**Sus scrofa SMTN (smoothelin)**

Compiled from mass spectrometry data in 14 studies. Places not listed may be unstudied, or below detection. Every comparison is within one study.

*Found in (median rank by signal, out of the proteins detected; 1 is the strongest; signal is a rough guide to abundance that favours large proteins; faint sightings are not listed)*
- artery: no. 180 of 2100 (1 study)
- lung lower lobe: no. 690 of 3200 (1 study)
- lung upper lobe: no. 840 of 2900 (1 study)
- lung: no. 1100 of 4600 (1 study)
- heart left ventricle: no. 800 of 2400 (2 studies, 700 to 900)
- heart: no. 820 of 2400 (1 study)
- right ventricle: no. 1400 of 5000 (1 study)
- left ventricle: no. 1500 of 5000 (1 study)
- skeletal muscle: no. 1400 of 3000 (1 study)
- longissimus dorsi muscle: no. 1800 of 5100 (1 study)
- lung: no. 2000 of 6100 (1 study)
- left atrium: no. 2000 of 5200 (1 study)
- right atrium: no. 2100 of 5200 (1 study)
- endometrium: no. 2400 of 5100 (1 study)
- anterior pituitary cells: no. 3800 of 6400 (1 study)
- pancreas: no. 4100 of 6000 (1 study)

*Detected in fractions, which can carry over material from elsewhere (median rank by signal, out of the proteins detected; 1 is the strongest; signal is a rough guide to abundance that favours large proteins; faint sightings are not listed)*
- stomach, extracellular matrix: no. 35 of 560 (1 study)
- stomach, decellularized extracellular matrix: no. 170 of 660 (1 study)
- artery, decellularized extracellular matrix: no. 500 of 2400 (1 study)